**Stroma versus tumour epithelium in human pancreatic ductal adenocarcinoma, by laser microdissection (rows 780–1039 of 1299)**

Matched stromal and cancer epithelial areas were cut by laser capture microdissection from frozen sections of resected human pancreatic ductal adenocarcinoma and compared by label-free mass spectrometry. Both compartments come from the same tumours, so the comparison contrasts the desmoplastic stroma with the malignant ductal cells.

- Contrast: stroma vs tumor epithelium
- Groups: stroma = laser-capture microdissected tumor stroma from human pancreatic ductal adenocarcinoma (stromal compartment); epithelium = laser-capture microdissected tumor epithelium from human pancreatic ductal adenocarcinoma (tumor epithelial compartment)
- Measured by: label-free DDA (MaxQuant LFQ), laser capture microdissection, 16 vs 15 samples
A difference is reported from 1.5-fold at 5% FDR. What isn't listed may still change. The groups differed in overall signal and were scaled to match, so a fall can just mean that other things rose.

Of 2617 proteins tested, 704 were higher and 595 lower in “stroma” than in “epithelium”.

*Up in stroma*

| symbol | description | fold change | consistent replicates | q |
| --- | --- | --- | --- | --- |
| AHNAK | Neuroblast differentiation-associated protein AHNAK | 2.6× | 16/16 | 2e-06 |
| MYL6 | Myosin light polypeptide 6 | 2.6× | 16/16 | 4e-08 |
| TTN | Titin | 2.6× | 6/6 | 0.0003 |
| STAT2 | Signal transducer and activator of transcription 2 | 2.6× | 14/14 | 3e-05 |
| NCF4 | Neutrophil cytosol factor 4 | 2.6× | 9/9 | 0.0003 |
| DPYSL2 | Dihydropyrimidinase-related protein 2 | 2.5× | 16/16 | 5e-08 |
| ARHGDIB | Rho GDP-dissociation inhibitor 2 | 2.5× | 13/14 | 2e-05 |
| RNF40 | E3 ubiquitin-protein ligase BRE1B | 2.5× | 5/5 | 1e-05 |
| ZG16B | Pancreatic adenocarcinoma up-regulated factor | 2.5× | 10/10 | 0.03 |
| FARP1 | FERM, ARHGEF and pleckstrin domain-containing protein 1 | 2.5× | 13/13 | 2e-05 |
| GYG1 | Glycogenin-1 | 2.5× | 14/14 | 3e-06 |
| DDAH2 | Putative hydrolase DDAH2 | 2.5× | 16/16 | 7e-08 |
| PPM1F | Protein phosphatase 1F | 2.5× | 10/10 | 0.007 |
| PLD3 | 5'-3' exonuclease PLD3 | 2.5× | 5/5 | 0.01 |
| SLC4A2/SLC4A3 | Anion exchange protein 2 | 2.5× | 13/13 | 0.001 |
| RAB8B | Ras-related protein Rab-8B | 2.5× | 8/8 | 0.0001 |
| GMFG | Glia maturation factor gamma | 2.5× | 12/12 | 0.0003 |
| LSP1 | Lymphocyte-specific protein 1 | 2.4× | 15/16 | 5e-05 |
| NRP2 | Neuropilin-2 | 2.4× | 8/8 | 0.001 |
| GTF3C1 | General transcription factor 3C polypeptide 1 | 2.4× | 14/14 | 0.0003 |
| CYBB/NOX1 | NADPH oxidase 2 | 2.4× | 10/10 | 0.001 |
| ACTB/POTEE | Actin, cytoplasmic 1 | 2.4× | 16/16 | 1e-09 |
| MAGED2/TRO/MAGED1 | Melanoma-associated antigen D2 | 2.4× | 13/13 | 0.001 |
| EEA1 | Early endosome antigen 1 | 2.4× | 16/16 | 9e-07 |
| SEPTIN7/SEPTIN14 | Septin-7 | 2.4× | 16/16 | 5e-10 |
| UBXN1 | UBX domain-containing protein 1 | 2.4× | 3/3 | 0.0006 |
| P3H3 | Prolyl 3-hydroxylase 3 | 2.4× | 10/10 | 0.008 |
| DOCK1 | Dedicator of cytokinesis protein 1 | 2.4× | 6/6 | 0.001 |
| CGN | Cingulin | 2.4× | 8/9 | 0.001 |
| NAGK | N-acetyl-D-glucosamine kinase | 2.4× | 16/16 | 2e-09 |
| GNAI2 | Guanine nucleotide-binding protein G(i) subunit alpha-2 | 2.4× | 16/16 | 4e-10 |
| P4HA1 | Prolyl 4-hydroxylase subunit alpha-1 | 2.4× | 14/15 | 0.002 |
| IAH1 | Isoamyl acetate-hydrolyzing esterase 1 homolog | 2.3× | 8/8 | 7e-05 |
| SYMPK | Symplekin | 2.3× | 3/3 | 0.004 |
| SNX2 | Sorting nexin-2 | 2.3× | 16/16 | 2e-09 |
| UBA3 | NEDD8-activating enzyme E1 catalytic subunit | 2.3× | 5/5 | 0.0009 |
| SAMHD1 | Deoxynucleoside triphosphate triphosphohydrolase SAMHD1 | 2.3× | 16/16 | 7e-06 |
| PPIC | Peptidyl-prolyl cis-trans isomerase C | 2.3× | 11/11 | 0.0001 |
| AMPD2 | AMP deaminase 2 | 2.3× | 11/11 | 9e-05 |
| RDX | Radixin | 2.3× | 15/16 | 9e-05 |
| FYCO1 | FYVE and coiled-coil domain-containing protein 1 | 2.3× | 2/2 | 0.006 |
| AK1/AK5 | Adenylate kinase isoenzyme 1 | 2.3× | 16/16 | 6e-06 |
| PALM2AKAP2 | PALM2-AKAP2 fusion protein | 2.3× | 10/10 | 9e-06 |
| ARG1 | Arginase-1 | 2.3× | 11/15 | 0.02 |
| TRIOBP | TRIO and F-actin-binding protein | 2.3× | 3/3 | 0.007 |
| HBB | Hemoglobin subunit beta | 2.3× | 13/16 | 0.02 |
| FAT3 | Protocadherin Fat 3 | 2.3× | 12/12 | 0.0003 |
| RRAS | Ras-related protein R-Ras | 2.3× | 16/16 | 4e-06 |
| ALOX5AP | Arachidonate 5-lipoxygenase-activating protein | 2.3× | 12/13 | 0.004 |
| PPP5C | Serine/threonine-protein phosphatase 5 | 2.3× | 2/2 | 0.04 |
| CORO1A | Coronin-1A | 2.3× | 14/16 | 0.0005 |
| CD109 | CD109 antigen | 2.3× | 16/16 | 0.0004 |
| NCF1/NCF1B/NCF1C | Neutrophil cytosol factor 1 | 2.3× | 6/8 | 0.02 |
| PAWR | PRKC apoptosis WT1 regulator protein | 2.3× | 15/15 | 7e-08 |
| SERPINB9/SERPINB8 | Serpin B9 | 2.3× | 16/16 | 9e-05 |
| SEPTIN2 | Septin-2 | 2.2× | 16/16 | 2e-10 |
| GSTM1 | Glutathione S-transferase Mu 1 | 2.2× | 8/10 | 0.05 |
| S100A4 | Protein S100-A4 | 2.2× | 13/15 | 0.02 |
| TUBA1A/TUBA3E | Tubulin alpha-1A chain | 2.2× | 12/15 | 0.01 |
| PIN1/PIN1P1 | Peptidyl-prolyl cis-trans isomerase NIMA-interacting 1 | 2.2× | 4/4 | 5e-05 |
| SIRT2 | NAD-dependent protein deacetylase sirtuin-2 | 2.2× | 4/4 | 0.004 |
| LASP1 | LIM and SH3 domain protein 1 | 2.2× | 16/16 | 5e-08 |
| SELENOM | Selenoprotein M | 2.2× | 7/8 | 0.009 |
| SNX9 | Sorting nexin-9 | 2.2× | 16/16 | 2e-06 |
| HAL | Histidine ammonia-lyase | 2.2× | 9/10 | 0.04 |
| NT5E | 5'-nucleotidase | 2.2× | 13/14 | 0.004 |
| PEBP1 | Phosphatidylethanolamine-binding protein 1 | 2.2× | 16/16 | 0.0003 |
| TRIP6 | Thyroid receptor-interacting protein 6 | 2.2× | 7/7 | 0.0003 |
| KIAA1217 | Sickle tail protein homolog | 2.2× | 14/15 | 0.001 |
| FILIP1L | Filamin A-interacting protein 1-like | 2.2× | 8/8 | 0.03 |
| ADH5 | Alcohol dehydrogenase class-3 | 2.2× | 16/16 | 1e-06 |
| SLC44A1 | Choline transporter-like protein 1 | 2.2× | 15/15 | 1e-05 |
| C11orf68 | UPF0696 protein C11orf68 | 2.2× | 10/10 | 7e-05 |
| QSOX1 | Sulfhydryl oxidase 1 | 2.2× | 13/13 | 0.0002 |
| CDC42BPA | Serine/threonine-protein kinase MRCK alpha | 2.2× | 3/3 | 0.05 |
| UBA7 | Ubiquitin-like modifier-activating enzyme 7 | 2.2× | 8/8 | 0.001 |
| RAB34 | Ras-related protein Rab-34 | 2.2× | 8/8 | 0.0001 |
| GGCT | Gamma-glutamylcyclotransferase | 2.2× | 11/11 | 0.003 |
| RAC1/RAC3 | Ras-related C3 botulinum toxin substrate 1 | 2.1× | 16/16 | 4e-09 |
| HBD | Hemoglobin subunit delta | 2.1× | 13/15 | 0.02 |
| TYMP | Thymidine phosphorylase | 2.1× | 15/16 | 0.002 |
| VPS11 | Vacuolar protein sorting-associated protein 11 homolog | 2.1× | 4/4 | 0.008 |
| TXLNA | Alpha-taxilin | 2.1× | 12/14 | 0.002 |
| CORO7/PAM16 | Coronin-7 | 2.1× | 11/11 | 8e-06 |
| KLC1 | Kinesin light chain 1 | 2.1× | 13/13 | 6e-07 |
| SEPTIN6 | Septin-6 | 2.1× | 6/6 | 0.001 |
| AAAS | Aladin | 2.1× | 2/2 | 0.02 |
| PACS1 | Phosphofurin acidic cluster sorting protein 1 | 2.1× | 13/13 | 1e-06 |
| CPPED1 | Serine/threonine-protein phosphatase CPPED1 | 2.1× | 8/9 | 0.0008 |
| TXNDC5 | Thioredoxin domain-containing protein 5 | 2.1× | 15/16 | 5e-05 |
| GGH | Gamma-glutamyl hydrolase | 2.1× | 10/11 | 0.0007 |
| GNA11 | Guanine nucleotide-binding protein subunit alpha-11 | 2.1× | 15/15 | 6e-05 |
| F9 | Coagulation factor IX | 2.1× | 14/14 | 0.03 |
| ALDH1A3 | Retinaldehyde dehydrogenase 3 | 2.1× | 11/13 | 0.04 |
| MYOF | Myoferlin | 2.1× | 16/16 | 0.002 |
| HIP1 | Huntingtin-interacting protein 1 | 2.1× | 9/9 | 0.02 |
| PRPF6 | Pre-mRNA-processing factor 6 | 2.1× | 10/10 | 7e-05 |
| UBE2V2 | Ubiquitin-conjugating enzyme E2 variant 2 | 2.1× | 8/8 | 3e-05 |
| TOM1 | Target of Myb1 membrane trafficking protein | 2.1× | 7/7 | 0.0006 |
| HBA1/HBZ | Hemoglobin subunit alpha | 2.1× | 14/16 | 0.01 |
| HSPA2 | Heat shock-related 70 kDa protein 2 | 2.1× | 11/11 | 0.0003 |
| APOL1 | Apolipoprotein L1 | 2.1× | 7/7 | 0.004 |
| RBP4 | Retinol-binding protein 4 | 2.1× | 10/12 | 0.02 |
| ARHGEF7 | Rho guanine nucleotide exchange factor 7 | 2.1× | 7/7 | 0.004 |
| BIN1 | Myc box-dependent-interacting protein 1 | 2.1× | 7/7 | 0.0008 |
| RHOG | Rho-related GTP-binding protein RhoG | 2.1× | 16/16 | 2e-07 |
| HNMT | Histamine N-methyltransferase | 2.1× | 14/15 | 0.0003 |
| PLIN3 | Perilipin-3 | 2.1× | 16/16 | 7e-07 |
| LZTFL1 | Leucine zipper transcription factor-like protein 1 | 2.1× | 9/9 | 8e-06 |
| BLMH | Bleomycin hydrolase | 2.1× | 15/16 | 0.002 |
| STX7 | Syntaxin-7 | 2.1× | 16/16 | 3e-05 |
| PITPNA | Phosphatidylinositol transfer protein alpha isoform | 2.1× | 14/14 | 0.0002 |
| TTR | Transthyretin | 2.1× | 13/14 | 0.04 |
| CKAP4 | Cytoskeleton-associated protein 4 | 2.1× | 14/16 | 3e-05 |
| ATP6V1D | V-type proton ATPase subunit D | 2× | 12/12 | 6e-06 |
| PRDX6 | Peroxiredoxin-6 | 2× | 16/16 | 2e-07 |
| ITGB1 | Integrin beta-1 | 2× | 16/16 | 2e-06 |
| PFN1 | Profilin-1 | 2× | 16/16 | 1e-07 |
| NES | Nestin | 2× | 14/14 | 0.02 |
| GNG12 | Guanine nucleotide-binding protein G(I)/G(S)/G(O) subunit gamma-12 | 2× | 13/14 | 0.004 |
| SH3BGRL | Adapter SH3BGRL | 2× | 15/15 | 6e-05 |
| IGF2R | Cation-independent mannose-6-phosphate receptor | 2× | 11/11 | 5e-05 |
| RNH1 | Ribonuclease inhibitor | 2× | 16/16 | 3e-09 |
| RAP1A | Ras-related protein Rap-1A | 2× | 12/13 | 0.0009 |
| TUBB/TUBB8B | Tubulin beta chain | 2× | 16/16 | 3e-07 |
| SEC23A | Protein transport protein Sec23A | 2× | 15/16 | 6e-06 |
| SLTM | SAFB-like transcription modulator | 2× | 4/4 | 0.02 |
| CALU | Calumenin | 2× | 16/16 | 0.0002 |
| ROCK1 | Rho-associated protein kinase 1 | 2× | 11/13 | 0.004 |
| GDI1 | Rab GDP dissociation inhibitor alpha | 2× | 16/16 | 8e-07 |

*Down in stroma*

| gene | description | fold change | consistent replicates | q |
| --- | --- | --- | --- | --- |
| RBBP4 | Histone-binding protein RBBP4 | 2× | 15/15 | 6e-06 |
| HNRNPC | Heterogeneous nuclear ribonucleoproteins C1/C2 | 2× | 16/16 | 1e-07 |
| FUBP3 | Far upstream element-binding protein 3 | 2× | 9/9 | 0.004 |
| TRIM25 | E3 ubiquitin/ISG15 ligase TRIM25 | 1.9× | 15/16 | 0.0001 |
| TSG101 | Tumor susceptibility gene 101 protein | 1.9× | 7/7 | 0.02 |
| HADH | Hydroxyacyl-coenzyme A dehydrogenase, mitochondrial | 1.9× | 11/13 | 0.003 |
| TRA2B | Transformer-2 protein homolog beta | 1.9× | 5/5 | 0.003 |
| GAR1 | H/ACA ribonucleoprotein complex subunit 1 | 1.9× | 4/4 | 0.001 |
| PRPF19 | Pre-mRNA-processing factor 19 | 1.9× | 12/12 | 5e-05 |
| HADHB | Trifunctional enzyme subunit beta, mitochondrial | 1.9× | 15/16 | 2e-05 |
| COX20 | Cytochrome c oxidase assembly protein COX20, mitochondrial | 1.9× | 2/2 | 0.03 |
| BZW2 | eIF5-mimic protein 1 | 1.9× | 12/12 | 0.0006 |
| TKFC | Triokinase/FMN cyclase | 1.9× | 15/16 | 0.009 |
| RBMX/RBMXL2/RBMXL3 | RNA-binding motif protein, X chromosome | 1.9× | 16/16 | 5e-08 |
| GORASP2 | Golgi reassembly-stacking protein 2 | 1.9× | 10/10 | 0.0005 |
| RPS7 | Small ribosomal subunit protein eS7 | 1.9× | 12/13 | 0.0005 |
| GALNT2 | Polypeptide N-acetylgalactosaminyltransferase 2 | 1.9× | 15/15 | 0.0004 |
| EML4 | Echinoderm microtubule-associated protein-like 4 | 1.9× | 15/16 | 0.0006 |
| ALDH2 | Aldehyde dehydrogenase, mitochondrial | 1.9× | 14/16 | 0.003 |
| RPL28 | Large ribosomal subunit protein eL28 | 1.9× | 10/11 | 0.01 |
| AKR1C3 | Aldo-keto reductase family 1 member C3 | 1.9× | 10/11 | 0.01 |
| NDUFB6 | NADH dehydrogenase [ubiquinone] 1 beta subcomplex subunit 6 | 1.9× | 3/3 | 0.03 |
| ERLEC1 | Endoplasmic reticulum lectin 1 | 1.9× | 14/14 | 0.0006 |
| NME3 | Nucleoside diphosphate kinase 3 | 1.9× | 9/9 | 0.001 |
| LARS1 | Leucine--tRNA ligase, cytoplasmic | 1.9× | 16/16 | 0.003 |
| EIF3J | Eukaryotic translation initiation factor 3 subunit J | 1.9× | 15/15 | 0.0007 |
| HMOX2 | Heme oxygenase 2 | 1.9× | 9/10 | 0.005 |
| UBA2 | SUMO-activating enzyme subunit 2 | 1.9× | 12/13 | 0.0008 |
| EWSR1 | RNA-binding protein EWS | 1.9× | 5/5 | 0.0008 |
| TMEM33 | Transmembrane protein 33 | 1.9× | 6/6 | 0.002 |
| CCDC47 | PAT complex subunit CCDC47 | 1.9× | 12/14 | 0.001 |
| ACADVL | Very long-chain specific acyl-CoA dehydrogenase, mitochondrial | 1.9× | 15/16 | 3e-05 |
| GOLPH3 | Golgi phosphoprotein 3 | 1.9× | 5/5 | 0.007 |
| ATP6V0D1 | V-type proton ATPase subunit d 1 | 1.9× | 10/10 | 0.01 |
| SF3A3 | Splicing factor 3A subunit 3 | 1.9× | 8/8 | 0.002 |
| GOT2 | Aspartate aminotransferase, mitochondrial | 1.9× | 15/16 | 3e-05 |
| ETFB | Electron transfer flavoprotein subunit beta | 1.9× | 15/16 | 1e-06 |
| OCIAD1 | OCIA domain-containing protein 1 | 1.8× | 7/7 | 0.002 |
| SRPRB | Signal recognition particle receptor subunit beta | 1.8× | 14/14 | 0.001 |
| RPS5 | Small ribosomal subunit protein uS7 | 1.8× | 14/14 | 0.002 |
| EIF3G | Eukaryotic translation initiation factor 3 subunit G | 1.8× | 10/11 | 0.002 |
| ABHD10 | Palmitoyl-protein thioesterase ABHD10, mitochondrial | 1.8× | 8/8 | 0.005 |
| RPL13A/RPL13AP3 | Large ribosomal subunit protein uL13 | 1.8× | 16/16 | 8e-07 |
| KARS1 | Lysine--tRNA ligase | 1.8× | 16/16 | 2e-07 |
| RPL8 | Large ribosomal subunit protein uL2 | 1.8× | 11/12 | 0.003 |
| RUVBL2 | RuvB-like 2 | 1.8× | 15/15 | 4e-07 |
| FAM98B | Protein FAM98B | 1.8× | 9/9 | 0.001 |
| TICAM2/TMED7 | TIR domain-containing adapter molecule 2 | 1.8× | 16/16 | 0.0001 |
| TNKS1BP1 | 182 kDa tankyrase-1-binding protein | 1.8× | 14/16 | 0.004 |
| TIMM13 | Mitochondrial import inner membrane translocase subunit Tim13 | 1.8× | 6/6 | 0.005 |
| TARDBP | TAR DNA-binding protein 43 | 1.8× | 15/15 | 6e-07 |
| HNRNPK | Heterogeneous nuclear ribonucleoprotein K | 1.8× | 16/16 | 1e-07 |
| SNRNP40 | U5 small nuclear ribonucleoprotein 40 kDa protein | 1.8× | 5/5 | 0.003 |
| LIMA1 | LIM domain and actin-binding protein 1 | 1.8× | 13/15 | 0.02 |
| TBL2 | Transducin beta-like protein 2 | 1.8× | 5/5 | 0.02 |
| SRRM2 | Serine/arginine repetitive matrix protein 2 | 1.8× | 10/10 | 0.004 |
| LRRC59 | Leucine-rich repeat-containing protein 59 | 1.8× | 16/16 | 0.002 |
| EIF6 | Eukaryotic translation initiation factor 6 | 1.8× | 13/13 | 7e-06 |
| DERA | Deoxyribose-phosphate aldolase | 1.8× | 10/10 | 0.0007 |
| IARS1 | Isoleucine--tRNA ligase, cytoplasmic | 1.8× | 16/16 | 0.0002 |
| COG6 | Conserved oligomeric Golgi complex subunit 6 | 1.8× | 7/7 | 0.003 |
| PTBP1 | Polypyrimidine tract-binding protein 1 | 1.8× | 16/16 | 5e-06 |
| NDUFS1 | NADH-ubiquinone oxidoreductase 75 kDa subunit, mitochondrial | 1.8× | 15/16 | 0.0009 |
| ATP5MF | ATP synthase F(0) complex subunit f, mitochondrial | 1.8× | 15/16 | 0.001 |
| DDAH1 | N(G),N(G)-dimethylarginine dimethylaminohydrolase 1 | 1.8× | 14/16 | 0.008 |
| DDX17 | Probable ATP-dependent RNA helicase DDX17 | 1.8× | 16/16 | 6e-08 |
| ERLIN2 | Erlin-2 | 1.8× | 16/16 | 9e-05 |
| NDUFS2 | NADH dehydrogenase [ubiquinone] iron-sulfur protein 2, mitochondrial | 1.8× | 15/16 | 5e-05 |
| RPL15 | Large ribosomal subunit protein eL15 | 1.8× | 14/15 | 0.004 |
| SLC25A3 | Solute carrier family 25 member 3 | 1.8× | 16/16 | 7e-08 |
| H2BC21/H2BC3/H2BC17/… | Histone H2B type 2-E | 1.8× | 16/16 | 0.0002 |
| HMGCL | Hydroxymethylglutaryl-CoA lyase, mitochondrial | 1.8× | 6/6 | 0.002 |
| HNRNPU | Heterogeneous nuclear ribonucleoprotein U | 1.8× | 16/16 | 2e-07 |
| PA2G4 | Proliferation-associated protein 2G4 | 1.8× | 16/16 | 6e-06 |
| SMU1 | WD40 repeat-containing protein SMU1 | 1.8× | 9/9 | 0.0001 |
| FAF2 | FAS-associated factor 2 | 1.8× | 4/5 | 0.02 |
| RPL23A | Large ribosomal subunit protein uL23 | 1.8× | 13/13 | 0.0002 |
| LGALS9/LGALS9B/LGALS9C | Galectin-9 | 1.8× | 10/10 | 0.03 |
| BUB3 | Mitotic checkpoint protein BUB3 | 1.8× | 7/7 | 0.002 |
| DNAJC5 | DnaJ homolog subfamily C member 5 | 1.8× | 10/10 | 0.003 |
| FAM162A | Protein FAM162A | 1.8× | 12/14 | 0.04 |
| HNRNPD | Heterogeneous nuclear ribonucleoprotein D0 | 1.8× | 16/16 | 2e-05 |
| RBM8A | RNA-binding protein 8A | 1.8× | 9/9 | 0.002 |
| SEC63 | Translocation protein SEC63 homolog | 1.8× | 12/12 | 0.02 |
| RPL6 | Large ribosomal subunit protein eL6 | 1.8× | 15/16 | 0.001 |
| SCAMP2 | Secretory carrier-associated membrane protein 2 | 1.7× | 12/12 | 0.0003 |
| FARSB | Phenylalanine--tRNA ligase beta subunit | 1.7× | 16/16 | 1e-05 |
| ILF2 | Interleukin enhancer-binding factor 2 | 1.7× | 16/16 | 2e-06 |
| SF3A1 | Splicing factor 3A subunit 1 | 1.7× | 14/14 | 0.0002 |
| HNRNPDL | Heterogeneous nuclear ribonucleoprotein D-like | 1.7× | 16/16 | 9e-07 |
| MDH2 | Malate dehydrogenase, mitochondrial | 1.7× | 16/16 | 6e-07 |
| SET | Protein SET | 1.7× | 16/16 | 2e-06 |
| DPM1 | Dolichol-phosphate mannosyltransferase subunit 1 | 1.7× | 13/13 | 0.001 |
| TRAM1 | Translocating chain-associated membrane protein 1 | 1.7× | 13/14 | 0.0009 |
| THRAP3 | Thyroid hormone receptor-associated protein 3 | 1.7× | 6/6 | 0.008 |
| AIMP1 | Aminoacyl tRNA synthase complex-interacting multifunctional protein 1 | 1.7× | 15/15 | 7e-06 |
| HUWE1 | E3 ubiquitin-protein ligase HUWE1 | 1.7× | 8/8 | 0.005 |
| HNRNPH2 | Heterogeneous nuclear ribonucleoprotein H2 | 1.7× | 8/8 | 0.002 |
| NDUFS3 | NADH dehydrogenase [ubiquinone] iron-sulfur protein 3, mitochondrial | 1.7× | 14/15 | 0.002 |
| EIF3E | Eukaryotic translation initiation factor 3 subunit E | 1.7× | 16/16 | 2e-05 |
| ATP5PF | ATP synthase peripheral stalk subunit F6, mitochondrial | 1.7× | 14/15 | 0.004 |
| XRCC5 | X-ray repair cross-complementing protein 5 | 1.7× | 16/16 | 4e-08 |
| PLXNB2 | Plexin-B2 | 1.7× | 11/14 | 0.05 |
| CS | Citrate synthase, mitochondrial | 1.7× | 16/16 | 0.0002 |
| RPS6 | Small ribosomal subunit protein eS6 | 1.7× | 16/16 | 2e-05 |
| FAM120A/FAM120A2P | Constitutive coactivator of PPAR-gamma-like protein 1 | 1.7× | 16/16 | 0.0003 |
| RPL9 | Large ribosomal subunit protein uL6 | 1.7× | 16/16 | 0.0006 |
| RANGAP1 | Ran GTPase-activating protein 1 | 1.7× | 16/16 | 5e-06 |
| ERGIC1 | Endoplasmic reticulum-Golgi intermediate compartment protein 1 | 1.7× | 10/11 | 0.02 |
| BANF1 | Barrier-to-autointegration factor | 1.7× | 15/16 | 0.001 |
| EIF4G1/C7orf57 | Eukaryotic translation initiation factor 4 gamma 1 | 1.7× | 16/16 | 0.0002 |
| HADHA | Trifunctional enzyme subunit alpha, mitochondrial | 1.7× | 15/16 | 6e-06 |
| RPL23 | Large ribosomal subunit protein uL14 | 1.7× | 16/16 | 0.0009 |
| EIF3I | Eukaryotic translation initiation factor 3 subunit I | 1.7× | 10/11 | 0.002 |
| SUCLA2 | Succinate--CoA ligase [ADP-forming] subunit beta, mitochondrial | 1.7× | 13/15 | 0.002 |
| TCIRG1 | V-type proton ATPase 116 kDa subunit a 3 | 1.7× | 11/11 | 0.04 |
| ELAVL1/ELAVL4 | ELAV-like protein 1 | 1.7× | 16/16 | 5e-06 |
| RPA1 | Replication protein A 70 kDa DNA-binding subunit | 1.7× | 10/11 | 0.03 |
| PSMC1 | 26S proteasome regulatory subunit 4 | 1.7× | 16/16 | 0.0006 |
| STAG2/STAG3 | Cohesin subunit SA-2 | 1.7× | 7/7 | 0.01 |
| MOGS | Mannosyl-oligosaccharide glucosidase | 1.7× | 11/15 | 0.05 |
| ELOB | Elongin-B | 1.7× | 12/14 | 0.005 |
| SUCLG1 | Succinate--CoA ligase [ADP/GDP-forming] subunit alpha, mitochondrial | 1.6× | 10/10 | 0.0001 |
| NDUFA13 | NADH dehydrogenase [ubiquinone] 1 alpha subcomplex subunit 13 | 1.6× | 8/9 | 0.01 |
| ANP32A/ANP32D/ANP32CP | Acidic leucine-rich nuclear phosphoprotein 32 family member A | 1.6× | 16/16 | 2e-06 |
| USP10 | Ubiquitin carboxyl-terminal hydrolase 10 | 1.6× | 5/5 | 0.02 |
| NAPG | Gamma-soluble NSF attachment protein | 1.6× | 6/7 | 0.01 |
| HNRNPH1 | Heterogeneous nuclear ribonucleoprotein H | 1.6× | 16/16 | 4e-07 |
| ATP5F1C | ATP synthase F(1) complex subunit gamma, mitochondrial | 1.6× | 15/16 | 3e-05 |
| GMPS | GMP synthase [glutamine-hydrolyzing] | 1.6× | 11/11 | 0.03 |